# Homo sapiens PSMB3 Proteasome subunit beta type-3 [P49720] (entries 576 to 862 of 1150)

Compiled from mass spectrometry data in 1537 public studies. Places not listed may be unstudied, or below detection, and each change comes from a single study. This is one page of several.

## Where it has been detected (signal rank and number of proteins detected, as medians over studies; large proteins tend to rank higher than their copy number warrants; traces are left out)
mural thrombus  #720 of 1700 (1 study)
valve interstitial cells  #1500 of 7600 (1 study)
RH36 cells  #1100 of 4300 (1 study)
AML cells  #1300 of 5800 (4 studies, 400 to 1500)
NCH82 cells  #880 of 2600 (1 study)
endometrial organoids  #560 of 1100 (1 study)
U937 cells  #1300 of 5400 (6 studies, 1000 to 1900)
podocytes  #900 of 2700 (2 studies, 720 to 1100)
glioblastoma primary cells  #980 of 3200 (1 study)
WM-266-4 cells  #870 of 2500 (1 study)
ES-2 cells  #1200 of 4800 (1 study)
A549-hACE2 cells  #1400 of 6700 (1 study)
fibroblasts (Homo sapiens with Human betaherpesvirus 5)  #1500 of 6900 (1 study)
parietal cortex  #1100 of 3700 (1 study)
RS4;11 cells  #1300 of 5800 (1 study)
Mono-Mac-6 cells  #1400 of 6000 (1 study)
temporal cortex  #1300 of 5300 (1 study)
kidney cortex  #1200 of 4600 (2 studies, 900 to 1500)
occipital cortex  #1100 of 3800 (1 study)
IGROV1 cells  #1300 of 5200 (1 study)
low-grade serous ovarian cancer cells  #1000 of 3400 (1 study)
ovarian clear cell carcinoma cells  #1400 of 6100 (1 study)
HEL92.1.7 cells  #1400 of 5800 (1 study)
KG-1 cells  #1400 of 6000 (1 study)
PeTa cells  #1100 of 3700 (1 study)
RD cells (Homo sapiens with Enterovirus A71)  #920 of 2600 (1 study)
PLB-985 cells  #1400 of 5900 (1 study)
NCI-H23 cells  #1300 of 5400 (2 studies, 670 to 2000)
breast cell lines  #870 of 2300 (1 study)
NLF cells  #1100 of 3600 (1 study)
skeletal muscle fibers  #860 of 2300 (6 studies, 500 to 1600)
UT-7 cells  #1400 of 5900 (1 study)
HFE cells  #740 of 1700 (1 study)
Expi293F cells  #1100 of 3400 (1 study)
prostate cancer organoids  #1500 of 7100 (1 study)
HD-MB03 cells  #1200 of 4300 (2 studies, 750 to 1600)
endothelial cells  #1200 of 4300 (1 study)
high-grade glioma  #1100 of 3500 (2 studies, 630 to 1500)
MDA-MB-231-LM2 cells  #1400 of 5600 (1 study)
brown adipocytes  #1000 of 3100 (1 study)
CuFi-5 cells  #1100 of 3700 (1 study)
peripheral blood leukocytes  #1200 of 4100 (1 study)
stem cell-derived cerebral organoids  #1400 of 5600 (1 study)
differentiated neural progenitor cells  #1400 of 5900 (1 study)
OCI-AML5 cells  #1400 of 5900 (1 study)
MDA-MB-436 cells  #750 of 1600 (1 study)
visceral adipose tissue  #880 of 2300 (3 studies, 540 to 1400)
granulosa cells  #1200 of 4000 (4 studies, 1000 to 1300)
follicular fluid  #580 of 980 (1 study)
NIH:OVCAR-3 cells  #1300 of 4900 (1 study)
pancreatic tumor stroma  #820 of 1900 (1 study)
saliva  #540 of 820 (3 studies, 500 to 720)
OMM2.3 cells  #1100 of 3300 (1 study)
KURAMOCHI cells  #1300 of 5100 (1 study)
bronchoalveolar lavage fluid  #820 of 1900 (4 studies, 430 to 2500)
ME-1 cells  #1400 of 5800 (1 study)
JJN-3 cells  #1700 of 8400 (1 study)
neuroepithelial stem cells  #1100 of 3200 (1 study)
esophagus  #990 of 2800 (6 studies, 560 to 1300)
HPDE cells  #950 of 2500 (1 study)
SET-2 cells  #1500 of 5900 (1 study)
SeAx cells  #1100 of 3500 (1 study)
colon mucosa  #1100 of 3300 (3 studies, 1000 to 1400)
MM6 cells  #1500 of 5900 (1 study)
iris  #1000 of 2800 (1 study)
NB4 cells  #1300 of 4900 (2 studies, 1200 to 1400)
NCI-H292 cells  #860 of 2000 (1 study)
olfactory bulb  #1000 of 3000 (2 studies, 860 to 1200)
infrarenal aorta  #920 of 2300 (1 study)
soleus muscle  #1300 of 4700 (2 studies, 940 to 1700)
cervical squamous cell carcinoma cells  #1500 of 6300 (1 study)
aortic valve  #1200 of 3800 (1 study)
dorsal subventricular zone  #530 of 770 (1 study)
HMC3 cells  #1700 of 8100 (2 studies, 790 to 2700)
UPMM2 cells  #1100 of 3000 (1 study)
diffuse intrinsic pontine glioma cells  #980 of 2600 (1 study)
RPMI-8226 cells  #1500 of 6200 (2 studies, 770 to 2300)
tumor-associated macrophages  #1300 of 4700 (2 studies, 1000 to 1600)
A-498 cells  #1400 of 5300 (2 studies, 950 to 1900)
occipital artery  #1300 of 4200 (1 study)
N/TERT-1 keratinocytes  #1600 of 6900 (1 study)
ECRF24 cells  #1100 of 3300 (1 study)
143B cells  #1300 of 4500 (1 study)
HK-2 cells (Homo sapiens with Severe acute respiratory syndrome coronavirus 2)  #1300 of 4300 (1 study)
LNCaP-abl cells  #850 of 1900 (1 study)
iPSC-derived macrophages  #1300 of 4500 (4 studies, 830 to 2000)
SUIT-2.028 cells  #820 of 1700 (1 study)
MCF7-TR cells  #700 of 1300 (1 study)
OVSAHO cells  #1400 of 5000 (1 study)
SK-BR-3 cells  #1500 of 5600 (3 studies, 940 to 2000)
DKFZ-BT40 cells  #1500 of 5600 (1 study)
CA1 region of hippocampus  #1400 of 5300 (1 study)
bone marrow stromal cells  #1000 of 2800 (2 studies, 980 to 1100)
ovarian carcinoma  #1300 of 4400 (1 study)
MD55A3 cells  #1700 of 7700 (1 study)
SUM159PT cells  #1500 of 5600 (5 studies, 340 to 3000)
appendix  #890 of 2000 (1 study)
pluripotent stem cell-derived neurons  #1300 of 4100 (1 study)
urothelial tumor cells  #1200 of 3700 (1 study)
3D intestinal model  #650 of 1100 (1 study)
mitral valve  #1100 of 3000 (1 study)
DKFZ-BT66 cells  #1500 of 5700 (1 study)
HFFF-TERT fibroblasts  #1700 of 6900 (2 studies, 1300 to 2000)
iPSC-derived retinal pigment epithelium  #1700 of 7600 (1 study)
interventricular septum  #1500 of 5400 (1 study)
ovary  #1200 of 3600 (2 studies, 920 to 1500)
right atrial appendage  #1300 of 3900 (1 study)
skin mast cells  #1100 of 2900 (1 study)
OPM-2 cells  #1800 of 8100 (1 study)
macrophages  #1200 of 3600 (2 studies, 500 to 1900)
Huh7 cells (Homo sapiens with MERS coronavirus)  #1700 of 6900 (1 study)
H1975 cells  #1100 of 3000 (1 study)
AC16 cells (Homo sapiens with Severe acute respiratory syndrome coronavirus 2)  #1300 of 4400 (1 study)
HFFF-TERT fibroblasts (Homo sapiens with Vaccinia virus)  #1700 of 6900 (2 studies, 1400 to 2000)
SK-MEL-28 cells  #1700 of 7000 (2 studies, 1300 to 2100)
meninges  #1100 of 2800 (2 studies, 940 to 1200)
brainstem  #1300 of 4000 (1 study)
WPMY-1 cells  #1100 of 3100 (1 study)
terminal ileum  #810 of 1500 (1 study)
NCI-H1568 cells  #1800 of 7200 (1 study)
epithelial cells  #1100 of 2900 (1 study)
mammary epithelial and breast cancer cell lines  #1400 of 4300 (1 study)
BT-549 cells  #1600 of 5900 (4 studies, 820 to 2600)
VM-Cub-1 cells  #1000 of 2400 (1 study)
cerebellar cortex  #710 of 1100 (2 studies, 480 to 940)
T2 cells  #1400 of 4700 (1 study)
EBC-1 cells  #1500 of 5000 (2 studies, 1200 to 1800)
frontal cortex  #1300 of 3900 (4 studies, 910 to 1800)
glomerulus  #860 of 1600 (4 studies, 420 to 1600)
ileum  #1300 of 3500 (1 study)
OCI-Ly1 cells  #1900 of 7900 (1 study)
astrocytes (Homo sapiens with Severe acute respiratory syndrome coronavirus 2)  #1600 of 5600 (1 study)
oocytes  #940 of 1900 (1 study)
urothelial tumoroids  #1300 of 3800 (1 study)
iPSC-derived cardiac cells  #1800 of 6800 (1 study)
SK-N-SH cells (Homo sapiens with Severe acute respiratory syndrome coronavirus 2)  #1500 of 4600 (1 study)
decidua  #940 of 1900 (1 study)
colon submucosa/wall  #1200 of 3000 (1 study)
adipose tissue mast cells  #1200 of 3000 (1 study)
astrocytes (Homo sapiens with Human immunodeficiency virus 1 with Severe acute respiratory syndrome coronavirus 2)  #1600 of 5600 (1 study)
menstrual blood-derived mesenchymal stem cells  #780 of 1300 (1 study)
UPMM3 cells  #1200 of 3200 (1 study)
astrocytes  #1400 of 4000 (3 studies, 1300 to 1600)
neural stem cell spheroids  #1100 of 2600 (1 study)
cancer-associated fibroblasts  #1800 of 6700 (2 studies, 1100 to 2500)
pericytes (Homo sapiens with Human immunodeficiency virus 1 with Severe acute respiratory syndrome coronavirus 2)  #1800 of 6500 (1 study)
intervertebral disc (Homo sapiens with Mycobacterium tuberculosis)  #820 of 1400 (1 study)
SKM-1 cells  #1700 of 6000 (1 study)
proximal colon  #880 of 1600 (1 study)
dentate gyrus  #1600 of 4900 (1 study)
ARPE-19 cells  #1800 of 6600 (2 studies, 1500 to 2100)
thyroid  #1000 of 2000 (2 studies, 580 to 1400)
cerebellum  #1400 of 3700 (5 studies, 1100 to 2500)
H1688 cells  #1000 of 2200 (1 study)
uterine fluid  #1100 of 2400 (1 study)
entorhinal cortex  #1600 of 4800 (1 study)
bone marrow  #1400 of 3800 (2 studies, 400 to 2400)
intervertebral disc  #850 of 1400 (1 study)
LM2 cells  #2000 of 7400 (1 study)
OCI-AML3 cells  #1500 of 4300 (3 studies, 540 to 1900)
paraganglioma  #1300 of 3500 (1 study)
SGBS preadipocytes  #1200 of 2600 (1 study)
nasal mucosa  #1100 of 2400 (2 studies, 560 to 1700)
thoracic aorta  #1900 of 6800 (1 study)
AGS cells  #1700 of 5300 (3 studies, 1200 to 2100)
ACH-3P cells  #1200 of 2600 (1 study)
tubulointerstitium  #830 of 1300 (1 study)
naive pluripotent stem cells  #1500 of 4300 (1 study)
brainstem organoids  #1300 of 3000 (1 study)
glioblastoma tumor  #1300 of 3100 (1 study)
substantia nigra  #1600 of 5000 (2 studies, 1100 to 2200)
prostate tumor xenograft  #900 of 1500 (1 study)
drain fluid  #900 of 1500 (1 study)
fibroblastic foci  #1000 of 2000 (2 studies, 620 to 1500)
cerebral cortex  #1600 of 4600 (6 studies, 560 to 2800)
HEK293A cells  #1600 of 4400 (1 study)
Huh7 cells (Homo sapiens with SARS coronavirus)  #1900 of 6500 (1 study)
A549 cells (Homo sapiens with Simian adenovirus Y25 with Severe acute respiratory syndrome coronavirus 2)  #1900 of 6400 (1 study)
PANC-1 and stellate cell co-culture  #1100 of 2200 (1 study)
thrombus  #1000 of 1800 (2 studies, 570 to 1400)
HBLAK cells  #1200 of 2400 (1 study)
ERα-CALUX cells  #1600 of 4700 (1 study)
92-1 cells  #1300 of 2900 (1 study)
perirhinal cortex  #1700 of 4900 (1 study)
SNU-C5 cells (Homo sapiens with Escherichia coli)  #2300 of 9100 (1 study)
hippocampus  #1600 of 4200 (3 studies, 1500 to 2400)
myospheres  #1200 of 2500 (1 study)
BPH1 cells  #960 of 1600 (1 study)
cancer cell lines  #2000 of 6900 (2 studies, 2000 to 2100)
pericytes (Homo sapiens with Severe acute respiratory syndrome coronavirus 2)  #2000 of 6500 (1 study)
metastatic tumor  #1100 of 2100 (1 study)
neuroblastoma cells  #1200 of 2300 (2 studies, 420 to 1900)
prefrontal cortex  #990 of 1600 (3 studies, 930 to 3600)
HCCLM3 cells  #1900 of 5800 (1 study)
temporal lobe  #1500 of 3800 (1 study)
LN-18 cells  #1200 of 2300 (1 study)
BeWo b30 cells  #1600 of 4000 (1 study)
intestine  #1300 of 2600 (1 study)
carotid artery  #1200 of 2200 (1 study)
ML-2 cells  #1900 of 5800 (1 study)
skull bone marrow  #1700 of 4300 (1 study)
MEL202 R625G-DEG cells  #2300 of 7900 (1 study)
SNU-C5 cells  #2300 of 8000 (1 study)
midbrain organoids  #1700 of 4400 (2 studies, 680 to 2700)
bone marrow plasma cells  #1800 of 4900 (2 studies, 1400 to 2100)
trigeminal ganglion  #1200 of 2300 (1 study)
white matter  #1500 of 3600 (3 studies, 1300 to 1600)
luminal progenitor cells  #2000 of 5800 (1 study)
ReN-derived astrocytes  #1200 of 2300 (1 study)
MFM223 and MDA-MB-231 cells  #2100 of 6900 (1 study)
fibroblasts (Homo sapiens with Murine respirovirus)  #2200 of 7300 (1 study)
cardiac microtissue  #1500 of 3300 (1 study)
HFFF2 cells (Homo sapiens with Human betaherpesvirus 5)  #2100 of 6800 (1 study)
lung airway cells  #1000 of 1500 (1 study)
testis  #1600 of 3900 (2 studies, 960 to 2300)
Hs 578T cells  #2000 of 5600 (2 studies, 1700 to 2200)
HFF cells infected with parasites (Toxoplasma gondii with Homo sapiens)  #1700 of 4000 (1 study)
hESC-derived organoids  #2200 of 7200 (1 study)
embryoid bodies  #2200 of 7200 (1 study)
dorsolateral prefrontal cortex  #1400 of 2800 (1 study)
meibomian gland carcinoma cells  #1600 of 3800 (1 study)
blood platelets  #1300 of 2600 (4 studies, 780 to 2400)
Kasumi-1 cells  #1800 of 4500 (3 studies, 1000 to 2100)
colorectal adenoma  #1900 of 5200 (2 studies, 1600 to 2300)
CaOV3 cells  #1900 of 5000 (1 study)
HFFF-TERT fibroblasts (Homo sapiens with Human betaherpesvirus 5)  #2200 of 7000 (2 studies, 2200 to 2300)
transplanted colon organoids  #1800 of 4700 (1 study)
prostate  #1400 of 2500 (3 studies, 550 to 1500)
HGEK-16 gingival keratinocytes (Homo sapiens with Aggregatibacter actinomycetemcomitans)  #1600 of 3300 (1 study)
intrahepatic cholangiocarcinoma cell lines  #1400 of 2700 (1 study)
iPSC-derived neural cells  #2500 of 8300 (1 study)
HLE-B3 cells  #1900 of 4600 (1 study)
iPSC-derived neuronal cells  #2400 of 7600 (1 study)
distal colon  #1100 of 1600 (1 study)
HCA2 fibroblasts  #1200 of 2000 (1 study)
glomeruli  #1100 of 1600 (3 studies, 200 to 1300)
bladder cancer cell lines  #1900 of 4900 (1 study)
TEX cells  #2300 of 6800 (1 study)
OKF6/TERT1 cells  #1800 of 4100 (1 study)
metastatic pancreatic ductal adenocarcinoma tumor  #2300 of 7000 (1 study)
hTERT RPE-1 cells  #2400 of 7100 (3 studies, 530 to 2400)
HCT-15 cells  #2200 of 5900 (2 studies, 400 to 3900)
premotor cortex  #1700 of 3700 (1 study)
HGEK-16 gingival keratinocytes (Homo sapiens with Aggregatibacter aphrophilus)  #1600 of 3300 (1 study)
muscle-tendon tissue  #1500 of 3000 (1 study)
GSC456 glioblastoma stem cells  #2400 of 7000 (1 study)
monocyte-derived dendritic cells  #1300 of 2100 (1 study)
Hep3B2.1-7 cells  #2300 of 6600 (1 study)
HFFF2 cells  #2300 of 6700 (1 study)
1BR3-hTERT cells  #2500 of 7400 (1 study)
pancreatic stroma  #1300 of 2000 (1 study)
middle temporal gyrus  #1700 of 3200 (1 study)
RMG-1 cells  #1500 of 2500 (1 study)
HGEK-16 gingival keratinocytes (Homo sapiens with Aggregatibacter aphrophilus with Aggregatibacter actinomycetemcomitans)  #1700 of 3300 (1 study)
proximal tubular epithelial cells  #2400 of 6400 (1 study)
induced hepatocytes  #2300 of 5900 (1 study)
HGEK-16 gingival keratinocytes  #1700 of 3100 (1 study)
placental villi  #1700 of 3200 (1 study)
left atrial appendage  #1400 of 2200 (1 study)
sensorimotor cortex  #1700 of 3200 (1 study)
HaCaT cells (Homo sapiens with Human alphaherpesvirus 1)  #2300 of 5800 (1 study)
placental villi (Homo sapiens with Zika virus)  #1800 of 3200 (1 study)
AML blasts  #2400 of 5800 (2 studies, 1000 to 3700)
THP-1 macrophages (Homo sapiens with Vaccinia virus)  #2700 of 7200 (1 study)
SNU-423 cells  #2600 of 6600 (1 study)
craniopharyngioma  #1900 of 3600 (1 study)
OV231 cells  #2700 of 7200 (1 study)
MCF7 and T47D cells  #2800 of 7400 (1 study)
pelvis bone marrow  #2400 of 5500 (1 study)
HFE145 cells  #1600 of 2400 (1 study)
KMS-34 cells  #2300 of 4700 (1 study)
OMM2.5 cells  #1900 of 3400 (1 study)
alveolar type 2 epithelial cells  #1700 of 2600 (1 study)
gingival crevicular fluid (Homo sapiens with microbial community)  #1700 of 2500 (1 study)
pleura  #2500 of 5500 (1 study)
iPSC-derived cardioids  #2300 of 4600 (1 study)
anus  #1800 of 2600 (1 study)
prostate tumor orthograft (Homo sapiens with Mus musculus)  #1900 of 3000 (1 study)
intracellular in epithelial cells (Pseudomonas aeruginosa with Homo sapiens)  #2300 of 4200 (1 study)
synovial membrane  #3100 of 7000 (1 study)
KBM-7 cells  #3200 of 7500 (1 study)
stem cell-derived islets  #2600 of 4700 (1 study)
renal proximal tubular epithelial cells (Homo sapiens with BK polyomavirus)  #3400 of 7500 (1 study)
SCC13 cells  #2600 of 4400 (1 study)
renal proximal tubular epithelial cells  #3400 of 7500 (1 study)
urothelial cells  #3500 of 7500 (1 study)
low-grade serous ovarian carcinoma cell lines  #3000 of 5500 (1 study)